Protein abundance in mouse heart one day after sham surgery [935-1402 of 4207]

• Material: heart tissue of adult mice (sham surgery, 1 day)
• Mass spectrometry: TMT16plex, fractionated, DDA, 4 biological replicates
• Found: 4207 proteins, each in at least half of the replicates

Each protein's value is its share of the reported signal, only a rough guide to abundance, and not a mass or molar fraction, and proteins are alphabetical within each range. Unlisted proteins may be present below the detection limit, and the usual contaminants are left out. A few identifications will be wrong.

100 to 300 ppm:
Symbol	Accession	Protein
F2	P19221	Prothrombin

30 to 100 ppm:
Gene	Accession	Description
Abcb10	Q9JI39	ATP-binding cassette sub-family B member 10, mitochondrial
Abcb1a	P21447	ATP-dependent translocase ABCB1
Abcc9	P70170	ATP-binding cassette sub-family C member 9
Acacb	E9Q4Z2	Acetyl-CoA carboxylase 2
Acot7	Q91V12	Cytosolic acyl coenzyme A thioester hydrolase
Acot9	Q9R0X4	Acyl-coenzyme A thioesterase 9, mitochondrial
Acp6	Q8BP40	Lysophosphatidic acid phosphatase type 6
Acsf2	Q8VCW8	Medium-chain acyl-CoA ligase ACSF2, mitochondrial
Acsf3	Q3URE1	Malonate--CoA ligase ACSF3, mitochondrial
Actg1	P63260	Actin, cytoplasmic 2
Actr10	Q9QZB7	Actin-related protein 10
Acyp1	P56376	Acylphosphatase-1
Add1	Q9QYC0	Alpha-adducin
Adh1	P00329	Alcohol dehydrogenase 1
Afm	O89020	Afamin
Agk	Q9ESW4	Acylglycerol kinase, mitochondrial
Agpat3	Q9D517	1-acyl-sn-glycerol-3-phosphate acyltransferase gamma
Agrn	A2ASQ1	Agrin
Ahcyl1	Q80SW1	S-adenosylhomocysteine hydrolase-like protein 1
Ahnak2	A0A7N9VR94	AHNAK nucleoprotein 2
Aimp1	P31230	Aminoacyl tRNA synthase complex-interacting multifunctional protein 1
Ak4	Q9WUR9	Adenylate kinase 4, mitochondrial
Akap12	Q9WTQ5	A-kinase anchor protein 12
Akr1a1	Q9JII6	Aldo-keto reductase family 1 member A1
Aldh1a1	P24549	Aldehyde dehydrogenase 1A1
Aldh1b1	Q9CZS1	Aldehyde dehydrogenase X, mitochondrial
Alpk3	Q924C5	Alpha-protein kinase 3
Amacr	O09174	Alpha-methylacyl-CoA racemase
Ank1	Q02357	Ankyrin-1
Ank3	G5E8K5	Ankyrin-3
Ankrd1	Q9CR42	Ankyrin repeat domain-containing protein 1
Anxa1	P10107	Annexin A1
Anxa3	O35639	Annexin A3
Anxa4	P97429	Annexin A4
Ap2m1	P84091	AP-2 complex subunit mu
Apeh	Q8R146	Acylamino-acid-releasing enzyme
Apip	Q9WVQ5	Methylthioribulose-1-phosphate dehydratase
Apoa2	P09813	Apolipoprotein A-II
Apoc1	P34928	Apolipoprotein C-I
Apoh	Q01339	Beta-2-glycoprotein 1
Arl6ip5	Q8R5J9	PRA1 family protein 3
Arpc3	Q9JM76	Actin-related protein 2/3 complex subunit 3
Arpc4	P59999	Actin-related protein 2/3 complex subunit 4
Art3	Q8R2G4	Ecto-ADP-ribosyltransferase 3
Asph	Q8BSY0	Aspartyl/asparaginyl beta-hydroxylase
Atad1	Q9D5T0	Outer mitochondrial transmembrane helix translocase
Atic	Q9CWJ9	Bifunctional purine biosynthesis protein ATIC
Atl2	Q6PA06	Atlastin-2
Atp2b1	G5E829	Plasma membrane calcium-transporting ATPase 1
Atp6v1b2	P62814	V-type proton ATPase subunit B, brain isoform
Atpaf1	Q811I0	ATP synthase mitochondrial F1 complex assembly factor 1
Bag2	Q91YN9	BAG family molecular chaperone regulator 2
Blvra	Q9CY64	Biliverdin reductase A
Bola1	Q9D8S9	BolA-like protein 1
Btf3	Q64152	Transcription factor BTF3
Btf3l4	Q9CQH7	Transcription factor BTF3 homolog 4
Bzw2	Q91VK1	eIF5-mimic protein 1
C4b	P01029	Complement C4-B
Ca1	P13634	Carbonic anhydrase 1
Ca4	Q64444	Carbonic anhydrase 4
Cab39l	Q9DB16	Calcium-binding protein 39-like
Cacna1c	Q01815	Voltage-dependent L-type calcium channel subunit alpha-1C
Cand1	Q6ZQ38	Cullin-associated NEDD8-dissociated protein 1
Capn2	O08529	Calpain-2 catalytic subunit
Caskin2	Q8VHK1	Caskin-2
Cav3	P51637	Caveolin-3
Ccdc124	Q9D8X2	Coiled-coil domain-containing protein 124
Ccdc90b	Q8C3X2	Coiled-coil domain-containing protein 90B, mitochondrial
Cd93	O89103	Complement component C1q receptor
Cdv3	Q4VAA2	Protein CDV3
Celf2	Q9Z0H4	CUGBP Elav-like family member 2
Ces1c	P23953	Carboxylesterase 1C
Cfi	Q61129	Complement factor I
Chchd2	Q9D1L0	Coiled-coil-helix-coiled-coil-helix domain-containing protein 2
Chchd6	Q91VN4	MICOS complex subunit Mic25
Chmp2a	Q9DB34	Charged multivesicular body protein 2a
Cisd2	Q9CQB5	CDGSH iron-sulfur domain-containing protein 2
Clasp1	Q80TV8	CLIP-associating protein 1
Clic4	Q9QYB1	Chloride intracellular channel protein 4
Clint1	Q99KN9	Clathrin interactor 1
Clpb	Q60649	Mitochondrial disaggregase
Clpp	O88696	ATP-dependent Clp protease proteolytic subunit, mitochondrial
Clpx	Q9JHS4	ATP-dependent clpX-like chaperone, mitochondrial
Cltb	Q6IRU5	Clathrin light chain B
Cmc1	Q9CPZ8	COX assembly mitochondrial protein homolog
Coa3	Q9D2R6	Cytochrome c oxidase assembly factor 3 homolog, mitochondrial
Col18a1	P39061	Collagen alpha-1(XVIII) chain
Col1a1	P11087	Collagen alpha-1(I) chain
Col1a2	Q01149	Collagen alpha-2(I) chain
Col4a2	P08122	Collagen alpha-2(IV) chain
Col5a1	O88207	Collagen alpha-1(V) chain
Comt	O88587	Catechol O-methyltransferase
Copa	Q8CIE6	Coatomer subunit alpha
Cops2	P61202	COP9 signalosome complex subunit 2
Coq10a	E9Q3H6	Coenzyme Q10A
Coq7	P97478	NADPH-dependent 3-demethoxyubiquinone 3-hydroxylase, mitochondrial
Coro1b	Q9WUM3	Coronin-1B
Coro6	Q920M5	Coronin-6
Cox20	Q9D7J4	Cytochrome c oxidase assembly protein COX20, mitochondrial
Cox6a1	P43024	Cytochrome c oxidase subunit 6A1, mitochondrial
Cpox	P36552	Oxygen-dependent coproporphyrinogen-III oxidase, mitochondrial
Cryz	P47199	Quinone oxidoreductase
Csde1	Q91W50	Cold shock domain-containing protein E1
Cspg4	Q8VHY0	Chondroitin sulfate proteoglycan 4
Csrp1	P97315	Cysteine and glycine-rich protein 1
Cstb	Q62426	Cystatin-B
Ctbp1	O88712	C-terminal-binding protein 1
Cul1	Q9WTX6	Cullin-1
Cux1	P53564	Homeobox protein cut-like 1
Dap3	Q9ER88	Small ribosomal subunit protein mS29
Dars1	Q922B2	Aspartate--tRNA ligase, cytoplasmic
Dcun1d2	Q8BZJ7	DCN1-like protein 2
Ddb1	Q3U1J4	DNA damage-binding protein 1
Ddost	O54734	Dolichyl-diphosphooligosaccharide--protein glycosyltransferase 48 kDa subunit
Dhodh	O35435	Dihydroorotate dehydrogenase (quinone), mitochondrial
Dnm2	P39054	Dynamin-2
Dpp3	Q99KK7	Dipeptidyl peptidase 3
Dsc2	P55292	Desmocollin-2
Dync1i2	O88487	Cytoplasmic dynein 1 intermediate chain 2
Dynll1	P63168	Dynein light chain 1, cytoplasmic
Ecpas	Q6PDI5	Proteasome adapter and scaffold protein ECM29
Ecsit	Q9QZH6	Evolutionarily conserved signaling intermediate in Toll pathway, mitochondrial
Edf1	Q9JMG1	Endothelial differentiation-related factor 1
Eef1e1	Q9D1M4	Eukaryotic translation elongation factor 1 epsilon-1
Ehbp1l1	Q99MS7	EH domain-binding protein 1-like protein 1
Eif2s1	Q6ZWX6	Eukaryotic translation initiation factor 2 subunit 1
Eif3b	Q8JZQ9	Eukaryotic translation initiation factor 3 subunit B
Eif3c	Q8R1B4	Eukaryotic translation initiation factor 3 subunit C
Eif3d	O70194	Eukaryotic translation initiation factor 3 subunit D
Eif3g	Q9Z1D1	Eukaryotic translation initiation factor 3 subunit G
Eif3h	Q91WK2	Eukaryotic translation initiation factor 3 subunit H
Eif4a2	P10630	Eukaryotic initiation factor 4A-II
Eif4g2	Q62448	Eukaryotic translation initiation factor 4 gamma 2
Eif5	P59325	Eukaryotic translation initiation factor 5
Elob	P62869	Elongin-B
Emilin1	Q99K41	EMILIN-1
Eml1	Q05BC3	Echinoderm microtubule-associated protein-like 1
Eml2	Q7TNG5	Echinoderm microtubule-associated protein-like 2
Ensa	P60840	Alpha-endosulfine
Epb41l2	O70318	Band 4.1-like protein 2
Erlin2	Q8BFZ9	Erlin-2
Esyt1	Q3U7R1	Extended synaptotagmin-1
FAM120A	Q6A0A9	Constitutive coactivator of PPAR-gamma-like protein 1
Fam136a	Q9CR98	Protein FAM136A
Farsb	Q9WUA2	Phenylalanine--tRNA ligase beta subunit
Fbln5	Q9WVH9	Fibulin-5
Fbxo40	P62932	F-box only protein 40
Fdxr	Q61578	NADPH:adrenodoxin oxidoreductase, mitochondrial
Fhod3	Q76LL6	FH1/FH2 domain-containing protein 3
Fkbp8	O35465	Peptidyl-prolyl cis-trans isomerase FKBP8
Flad1	Q8R123	FAD synthase
Flot1	O08917	Flotillin-1
Flot2	Q60634	Flotillin-2
Fn3krp	Q8K274	Ketosamine-3-kinase
Ftl1	P29391	Ferritin light chain 1
Fubp1	Q91WJ8	Far upstream element-binding protein 1
Ganab	Q8BHN3	Neutral alpha-glucosidase AB
Gfer	P56213	FAD-linked sulfhydryl oxidase ALR
Gfm2	Q8R2Q4	Ribosome-releasing factor 2, mitochondrial
Gimap4	Q99JY3	GTPase IMAP family member 4
Glg1	Q61543	Golgi apparatus protein 1
Glrx3	Q9CQM9	Glutaredoxin-3
Glul	P15105	Glutamine synthetase
Gmps	Q3THK7	GMP synthase [glutamine-hydrolyzing]
Golga4	Q91VW5	Golgin subfamily A member 4
Gpat3	Q8C0N2	Glycerol-3-phosphate acyltransferase 3
Gpd2	Q64521	Glycerol-3-phosphate dehydrogenase, mitochondrial
Gpx3	P46412	Glutathione peroxidase 3
Gpx4	O70325	Phospholipid hydroperoxide glutathione peroxidase GPX4
Gsk3b	Q9WV60	Glycogen synthase kinase-3 beta
Gss	P51855	Glutathione synthetase
H2ax	P27661	Histone H2AX
H2bc21	Q64524	Histone H2B type 2-E
Hars1	Q61035	Histidine--tRNA ligase, cytoplasmic
Hars2	Q99KK9	Histidine--tRNA ligase, mitochondrial
Hcfc1	Q61191	Host cell factor 1
Hectd1	Q69ZR2	E3 ubiquitin-protein ligase HECTD1
Hnrnpc	Q9Z204	Heterogeneous nuclear ribonucleoproteins C1/C2
Hnrnpd	Q60668	Heterogeneous nuclear ribonucleoprotein D0
Hnrnpdl	Q9Z130	Heterogeneous nuclear ribonucleoprotein D-like
Hnrnpf	Q9Z2X1	Heterogeneous nuclear ribonucleoprotein F
Hnrnpul2	Q00PI9	Heterogeneous nuclear ribonucleoprotein U-like protein 2
Hrc	G5E8J6	Histidine-rich calcium-binding protein
Hspa1b	P17879	Heat shock 70 kDa protein 1B
Hspb2	Q99PR8	Heat shock protein beta-2
Htra2	Q9JIY5	Serine protease HTRA2, mitochondrial
Hyou1	Q9JKR6	Hypoxia up-regulated protein 1
Ide	Q9JHR7	Insulin-degrading enzyme
Igf2r	Q07113	Cation-independent mannose-6-phosphate receptor
Ighg1	P01869	Ig gamma-1 chain C region, membrane-bound form
Igkc	P01837	Immunoglobulin kappa constant
Inhca	Q9DBD0	Inhibitor of carbonic anhydrase
Ipo5	Q8BKC5	Importin-5
Iqgap1	Q9JKF1	Ras GTPase-activating-like protein IQGAP1
Isca2	Q9DCB8	Iron-sulfur cluster assembly 2 homolog, mitochondrial
Itga6	Q61739	Integrin alpha-6
Itih1	Q61702	Inter-alpha-trypsin inhibitor heavy chain H1
Itih3	Q61704	Inter-alpha-trypsin inhibitor heavy chain H3
Kank2	Q8BX02	KN motif and ankyrin repeat domain-containing protein 2
Kank3	Q9Z1P7	KN motif and ankyrin repeat domain-containing protein 3
Khdrbs1	Q60749	KH domain-containing, RNA-binding, signal transduction-associated protein 1
Kpna4	O35343	Importin subunit alpha-3
L2hgdh	Q91YP0	L-2-hydroxyglutarate dehydrogenase, mitochondrial
Lactb	Q9EP89	Serine beta-lactamase-like protein LACTB, mitochondrial
Lama5	Q61001	Laminin subunit alpha-5
Lars2	Q8VDC0	Probable leucine--tRNA ligase, mitochondrial
Lasp1	Q61792	LIM and SH3 domain protein 1
Lbr	Q3U9G9	Delta(14)-sterol reductase LBR
Lclat1	Q3UN02	Lysocardiolipin acyltransferase 1
Lcp1	Q61233	Plastin-2
Ldhd	Q7TNG8	Probable D-lactate dehydrogenase, mitochondrial
Lmcd1	Q8VEE1	LIM and cysteine-rich domains protein 1
Lpp	Q8BFW7	Lipoma-preferred partner homolog
Lrpap1	P55302	Alpha-2-macroglobulin receptor-associated protein
Lsm7	Q9CQQ8	U6 snRNA-associated Sm-like protein LSm7
Ltbp4	Q8K4G1	Latent-transforming growth factor beta-binding protein 4
Ly6c1	P0CW02	Lymphocyte antigen 6C1
Macf1	Q9QXZ0	Microtubule-actin cross-linking factor 1, isoforms 1/2/3/4
Manf	Q9CXI5	Mesencephalic astrocyte-derived neurotrophic factor
Map7d1	A2AJI0	MAP7 domain-containing protein 1
Mapk1	P63085	Mitogen-activated protein kinase 1
Mapk3	Q63844	Mitogen-activated protein kinase 3
Mbnl1	Q9JKP5	Muscleblind-like protein 1
Mcee	Q9D1I5	Methylmalonyl-CoA epimerase, mitochondrial
Mdp1	Q9D967	Magnesium-dependent phosphatase 1
Mfap5	Q9QZJ6	Microfibrillar-associated protein 5
Mff	Q6PCP5	Mitochondrial fission factor
Mfn1	Q811U4	Mitofusin-1
Mfn2	Q80U63	Mitofusin-2
Mgll	O35678	Monoglyceride lipase
Mgst3	Q9CPU4	Glutathione S-transferase 3, mitochondrial
Micos10	Q7TNS2	MICOS complex subunit Mic10
Mmaa	Q8C7H1	Methylmalonic aciduria type A homolog, mitochondrial
Mob2	Q8VI63	MOB kinase activator 2
Mpi	Q924M7	Mannose-6-phosphate isomerase
Mpst	Q99J99	3-mercaptopyruvate sulfurtransferase
Mri1	Q9CQT1	Methylthioribose-1-phosphate isomerase
Mrpl1	Q99N96	Large ribosomal subunit protein uL1m
Mrpl13	Q9D1P0	Large ribosomal subunit protein uL13m
Mrpl15	Q9CPR5	Large ribosomal subunit protein uL15m
Mrpl28	Q9D1B9	Large ribosomal subunit protein bL28m
Mrpl37	Q921S7	Large ribosomal subunit protein mL37
Mrpl39	Q9JKF7	Large ribosomal subunit protein mL39
Mrpl40	Q9Z2Q5	Large ribosomal subunit protein mL40
Mrpl41	Q9CQN7	Large ribosomal subunit protein mL41
Mrpl45	Q9D0Q7	Large ribosomal subunit protein mL45
Mrpl58	Q8R035	Large ribosomal subunit protein mL62
Mrps18a	Q99N85	Large ribosomal subunit protein mL66
Mrps30	Q9D0G0	Large ribosomal subunit protein mL65
Mrps9	Q9D7N3	Small ribosomal subunit protein uS9m
Mrrf	Q9D6S7	Ribosome-recycling factor, mitochondrial
Mtfr1l	Q9CWE0	Mitochondrial fission regulator 1-like
Myh10	Q61879	Myosin-10
Myh7b	A2AQP0	Myosin-7B
Myh8	P13542	Myosin-8
Myl12b	Q3THE2	Myosin regulatory light chain 12B
Myl6	Q60605	Myosin light polypeptide 6
Myo18b	E9PV66	Myosin XVIIIb
Myo1d	Q5SYD0	Unconventional myosin-Id
Myzap	Q3UIJ9	Myocardial zonula adherens protein
Naa15	Q80UM3	N-alpha-acetyltransferase 15, NatA auxiliary subunit
Nampt	Q99KQ4	Nicotinamide phosphoribosyltransferase
Nans	Q99J77	N-acetylneuraminate-9-phosphate synthase
Nckap1	P28660	Nck-associated protein 1
Ndufaf3	Q9JKL4	NADH dehydrogenase [ubiquinone] 1 alpha subcomplex assembly factor 3
Nedd8	P29595	Ubiquitin-like protein NEDD8
Nes	Q6P5H2	Nestin
Nherf2	Q9JHL1	Na(+)/H(+) exchange regulatory cofactor NHE-RF2
Nlrx1	Q3TL44	NLR family member X1
Nppa	P05125	Natriuretic peptides A
Nqo1	Q64669	NAD(P)H dehydrogenase [quinone] 1
Nt5c	Q9JM14	5'(3')-deoxyribonucleotidase, cytosolic type
Nucb1	Q02819	Nucleobindin-1
Nudt8	Q9CR24	Mitochondrial coenzyme A diphosphatase NUDT8
Nutf2	P61971	Nuclear transport factor 2
Obsl1	D3YYU8	Obscurin-like protein 1
Ola1	Q9CZ30	Obg-like ATPase 1
Otub1	Q7TQI3	Ubiquitin thioesterase OTUB1
Oxsm	Q9D404	3-oxoacyl-[acyl-carrier-protein] synthase, mitochondrial
Oxsr1	Q6P9R2	Serine/threonine-protein kinase OSR1
Pacsin3	Q99JB8	Protein kinase C and casein kinase II substrate protein 3
Pank4	Q80YV4	4'-phosphopantetheine phosphatase
Papln	Q9EPX2	Papilin
Parva	Q9EPC1	Alpha-parvin
Pcbd2	Q9CZL5	Pterin-4-alpha-carbinolamine dehydratase 2
Pcnp	Q6P8I4	PEST proteolytic signal-containing nuclear protein
Pdcd5	P56812	Programmed cell death protein 5
Pdk1	Q8BFP9	[Pyruvate dehydrogenase (acetyl-transferring)] kinase isozyme 1, mitochondrial
Pdlim4	P70271	PDZ and LIM domain protein 4
Pdpr	Q7TSQ8	Pyruvate dehydrogenase phosphatase regulatory subunit, mitochondrial
Pea15	Q62048	Astrocytic phosphoprotein PEA-15
Pecam1	Q08481	Platelet endothelial cell adhesion molecule
Pepd	Q11136	Xaa-Pro dipeptidase
Pfdn2	O70591	Prefoldin subunit 2
Pfn2	Q9JJV2	Profilin-2
Phka1	P18826	Phosphorylase b kinase regulatory subunit alpha, skeletal muscle isoform
Phldb1	Q6PDH0	Pleckstrin homology-like domain family B member 1
Phospho1	Q8R2H9	Phosphoethanolamine/phosphocholine phosphatase
Phpt1	Q9DAK9	14 kDa phosphohistidine phosphatase
Phyh	O35386	Phytanoyl-CoA dioxygenase, peroxisomal
Pitpna	P53810	Phosphatidylinositol transfer protein alpha isoform
Plaa	P27612	Phospholipase A-2-activating protein
Plin5	Q8BVZ1	Perilipin-5
Pln	P61014	Phospholamban
Pls3	Q99K51	Plastin-3
Plxnb2	B2RXS4	Plexin-B2
Pmm2	Q9Z2M7	Phosphomannomutase 2
Podxl	Q9R0M4	Podocalyxin
Popdc1	Q9ES83	Popeye domain-containing protein 1
Por	P37040	NADPH--cytochrome P450 reductase
Ppm1a	P49443	Protein phosphatase 1A
Ppm1b	P36993	Protein phosphatase 1B
Ppp1r12a	Q9DBR7	Protein phosphatase 1 regulatory subunit 12A
Ppp1r7	Q3UM45	Protein phosphatase 1 regulatory subunit 7
Ppp2ca	P63330	Serine/threonine-protein phosphatase 2A catalytic subunit alpha isoform
Ppp2r5a	Q6PD03	Serine/threonine-protein phosphatase 2A 56 kDa regulatory subunit alpha isoform
Ppp3ca	P63328	Protein phosphatase 3 catalytic subunit alpha
Pptc7	Q6NVE9	Protein phosphatase PTC7 homolog
Prob1	A0A087WR45	Proline-rich basic protein 1
Prrc2c	Q3TLH4	Protein PRRC2C
Psap	Q61207	Prosaposin
Psma3	O70435	Proteasome subunit alpha type-3
Psma5	Q9Z2U1	Proteasome subunit alpha type-5
Psma6	Q9QUM9	Proteasome subunit alpha type-6
Psma7	Q9Z2U0	Proteasome subunit alpha type-7
Psmb1	O09061	Proteasome subunit beta type-1
Psmb2	Q9R1P3	Proteasome subunit beta type-2
Psmb6	Q60692	Proteasome subunit beta type-6
Psmd11	Q8BG32	26S proteasome non-ATPase regulatory subunit 11
Psmd13	Q9WVJ2	26S proteasome non-ATPase regulatory subunit 13
Psmd14	O35593	26S proteasome non-ATPase regulatory subunit 14
Psmd3	P14685	26S proteasome non-ATPase regulatory subunit 3
Psme1	P97371	Proteasome activator complex subunit 1
Ptbp1	P17225	Polypyrimidine tract-binding protein 1
Ptges2	Q8BWM0	Prostaglandin E synthase 2
Ptges3	Q9R0Q7	Prostaglandin E synthase 3
Purb	O35295	Transcriptional regulator protein Pur-beta
Pxdn	Q3UQ28	Peroxidasin homolog
Pycr3	Q9DCC4	Pyrroline-5-carboxylate reductase 3
Rab14	Q91V41	Ras-related protein Rab-14
Rab18	P35293	Ras-related protein Rab-18
Rabggta	Q9JHK4	Geranylgeranyl transferase type-2 subunit alpha
Rala	P63321	Ras-related protein Ral-A
Raly	Q64012	RNA-binding protein Raly
Rap1b	Q99JI6	Ras-related protein Rap-1b
Rars1	Q9D0I9	Arginine--tRNA ligase, cytoplasmic
Rbm14	Q8C2Q3	RNA-binding protein 14
Rcsd1	Q3UZA1	CapZ-interacting protein
Rdh13	Q8CEE7	Retinol dehydrogenase 13
Rdh14	Q9ERI6	Retinol dehydrogenase 14
Rnf114	Q9ET26	E3 ubiquitin-protein ligase RNF114
Rock2	P70336	Rho-associated protein kinase 2
Rpl11	Q9CXW4	Large ribosomal subunit protein uL5
Rpl13	P47963	Large ribosomal subunit protein eL13
Rpl15	Q9CZM2	Large ribosomal subunit protein eL15
Rpl17	Q9CPR4	Large ribosomal subunit protein uL22
Rpl22	P67984	Large ribosomal subunit protein eL22
Rpl23a	P62751	Large ribosomal subunit protein uL23
Rpl27	P61358	Large ribosomal subunit protein eL27
Rpl29	P47915	Large ribosomal subunit protein eL29
Rpl3	P27659	Large ribosomal subunit protein uL3
Rpl30	P62889	Large ribosomal subunit protein eL30
Rpl35a	O55142	Large ribosomal subunit protein eL33
Rpl37	Q9D823	Large ribosomal subunit protein eL37
Rpl7	P14148	Large ribosomal subunit protein uL30
Rps15	P62843	Small ribosomal subunit protein uS19
Rps27	Q6ZWU9	Small ribosomal subunit protein eS27
Rps5	P97461	Small ribosomal subunit protein uS7
Rras2	P62071	Ras-related protein R-Ras2
Saa1	P05366	Serum amyloid A-1 protein
Samhd1	Q60710	Deoxynucleoside triphosphate triphosphohydrolase SAMHD1
Sars2	Q9JJL8	Serine--tRNA ligase, mitochondrial
Scrn3	Q3TMH2	Secernin-3
Sec22b	O08547	Vesicle-trafficking protein SEC22b
Sec31a	Q3UPL0	Protein transport protein Sec31A
Sepsecs	Q6P6M7	O-phosphoseryl-tRNA(Sec) selenium transferase
Septin2	P42208	Septin-2
Septin8	Q8CHH9	Septin-8
Serpina1b	P22599	Alpha-1-antitrypsin 1-2
Serpinc1	P32261	Antithrombin-III
Sfpq	Q8VIJ6	Splicing factor, proline- and glutamine-rich
Sgcb	P82349	Beta-sarcoglycan
Sgta	Q8BJU0	Small glutamine-rich tetratricopeptide repeat-containing protein alpha
Sh3bgrl3	Q91VW3	SH3 domain-binding glutamic acid-rich-like protein 3
Sh3kbp1	Q8R550	SH3 domain-containing kinase-binding protein 1
Sik3	Q6P4S6	Serine/threonine-protein kinase SIK3
Skp1	Q9WTX5	S-phase kinase-associated protein 1
Skt	A2AQ25	Sickle tail protein
Slc25a22	Q9D6M3	Mitochondrial glutamate carrier 1
Slc25a31	Q3V132	ADP/ATP translocase 4
Slc25a46	Q9CQS4	Mitochondrial outer membrane protein SLC25A46
Slc30a9	Q5IRJ6	Proton-coupled zinc antiporter SLC30A9, mitochondrial
Slk	O54988	STE20-like serine/threonine-protein kinase
Smc1a	Q9CU62	Structural maintenance of chromosomes protein 1A
Smim20	D3Z7Q2	Small integral membrane protein 20
Smpd2	O70572	Sphingomyelin phosphodiesterase 2
Snrpg	P62309	Small nuclear ribonucleoprotein G
Snx2	Q9CWK8	Sorting nexin-2
Sorbs3	Q9R1Z8	Vinexin
Sord	Q64442	Sorbitol dehydrogenase
Spag9	Q58A65	C-Jun-amino-terminal kinase-interacting protein 4
Spart	Q8R1X6	Spartin
Spg7	Q3ULF4	Mitochondrial inner membrane m-AAA protease component paraplegin
Sri	Q6P069	Sorcin
Ssbp1	Q9CYR0	Single-stranded DNA-binding protein, mitochondrial
Stat3	P42227	Signal transducer and activator of transcription 3
Stoml2	Q99JB2	Stomatin-like protein 2, mitochondrial
Strap	Q9Z1Z2	Serine-threonine kinase receptor-associated protein
Stx12	Q9ER00	Syntaxin-12
Stx7	O70439	Syntaxin-7
Sumo2	P61957	Small ubiquitin-related modifier 2
Sun2	Q8BJS4	SUN domain-containing protein 2
Supv3l1	Q80YD1	ATP-dependent RNA helicase SUPV3L1, mitochondrial
Sync	Q9EPM5	Syncoilin
Syncrip	Q7TMK9	Heterogeneous nuclear ribonucleoprotein Q
Tacc2	Q9JJG0	Transforming acidic coiled-coil-containing protein 2
Tagln	P37804	Transgelin
Tardbp	Q921F2	TAR DNA-binding protein 43
Tbcb	Q9D1E6	Tubulin-folding cofactor B
Tbrg4	Q91YM4	FAST kinase domain-containing protein 4
Tecr	Q9CY27	Very-long-chain enoyl-CoA reductase
Tfrc	Q62351	Transferrin receptor protein 1
Timm10	P62073	Mitochondrial import inner membrane translocase subunit Tim10
Timm50	Q9D880	Mitochondrial import inner membrane translocase subunit TIM50
Timm8a1	Q9WVA2	Mitochondrial import inner membrane translocase subunit Tim8 A
Timm8b	P62077	Mitochondrial import inner membrane translocase subunit Tim8 B
Tjp2	Q9Z0U1	Tight junction protein 2
Tm9sf2	P58021	Transmembrane 9 superfamily member 2
Tma7	Q8K003	Translation machinery-associated protein 7
Tmem109	Q3UBX0	Voltage-gated monoatomic cation channel TMEM109
Tmem65	Q4VAE3	Transmembrane protein 65
Tmx1	Q8VBT0	Thioredoxin-related transmembrane protein 1
Tnks1bp1	P58871	182 kDa tankyrase-1-binding protein
Tns2	Q8CGB6	Tensin-2
Tnxb	A0A5F8MPH8	Tenascin XB
Tollip	Q9QZ06	Toll-interacting protein
Tomm20	Q9DCC8	Mitochondrial import receptor subunit TOM20 homolog
Tomm34	Q9CYG7	Mitochondrial import receptor subunit TOM34
Tomm40	Q9QYA2	Mitochondrial import receptor subunit TOM40 homolog
Tpm3-rs7	D3Z2H9	Tropomyosin 3, related sequence 7
Tpr	F6ZDS4	Nucleoprotein TPR
Tpt1	P63028	Translationally-controlled tumor protein
Trak1	Q6PD31	Trafficking kinesin-binding protein 1
Trim28	Q62318	Transcription intermediary factor 1-beta
Trim55	G3X8Y1	Tripartite motif-containing 55
Trip10	Q8CJ53	Cdc42-interacting protein 4
Tsfm	Q9CZR8	Elongation factor Ts, mitochondrial
Tsn	Q62348	Translin
Tuba8	Q9JJZ2	Tubulin alpha-8 chain
Tubb2b	Q9CWF2	Tubulin beta-2B chain
Txn2	P97493	Thioredoxin, mitochondrial
Txnl1	Q8CDN6	Thioredoxin-like protein 1
Uba3	Q8C878	NEDD8-activating enzyme E1 catalytic subunit
Ube2d3	P61079	Ubiquitin-conjugating enzyme E2 D3
Ube2m	P61082	NEDD8-conjugating enzyme Ubc12
Ubr4	A2AN08	E3 ubiquitin-protein ligase UBR4
Uchl3	Q9JKB1	Ubiquitin carboxyl-terminal hydrolase isozyme L3
Ufd1	P70362	Ubiquitin recognition factor in ER-associated degradation protein 1
Upf1	Q9EPU0	Regulator of nonsense transcripts 1
Uqcc2	Q9CQY6	Ubiquinol-cytochrome c reductase complex assembly factor 2
Uqcr10	Q8R1I1	Cytochrome b-c1 complex subunit 9
Usp15	Q8R5H1	Ubiquitin carboxyl-terminal hydrolase 15
Utrn	E9Q6R7	Utrophin
Vat1	Q62465	Synaptic vesicle membrane protein VAT-1 homolog
Vtn	P29788	Vitronectin
Xpnpep1	Q6P1B1	Xaa-Pro aminopeptidase 1
Ywhah	P68510	14-3-3 protein eta